ufbp-1 (DDRGK domain-containing protein 1) in Caenorhabditis elegans

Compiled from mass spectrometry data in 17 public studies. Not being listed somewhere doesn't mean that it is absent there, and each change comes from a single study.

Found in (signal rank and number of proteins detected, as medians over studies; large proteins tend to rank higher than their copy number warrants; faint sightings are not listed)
young adult: rank 1800 of 5200 (2 studies, 1500 to 2100)
whole animal: rank 2300 of 5000 (3 studies, 2100 to 3000)
intestine: rank 1500 of 2100 (1 study)
whole organism: rank 2200 of 4500 (5 studies, 1500 to 3200)
L4 larva: rank 2700 of 6000 (1 study)
whole body: rank 2700 of 5200 (5 studies, 2200 to 3900)

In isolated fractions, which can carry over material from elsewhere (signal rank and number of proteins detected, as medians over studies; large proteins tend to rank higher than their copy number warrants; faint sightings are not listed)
L4 larva, mitochondria: rank 1500 of 5900 (1 study)

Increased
L3 larvae (exiting dauer) vs dauer larvae, in whole daf-2(e1370) mutant Caenorhabditis elegans larvae: quantified only in L3 larva (n=3)

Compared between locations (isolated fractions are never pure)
gonad vs intestine, single-worm tissue, in Caenorhabditis elegans: 14-fold lower (n=6)
gonad vs intestine, tissue pooled from five worms, in Caenorhabditis elegans: 20-fold lower (n=4)
gonad vs intestine, in Caenorhabditis elegans: 8.2-fold lower (n=3)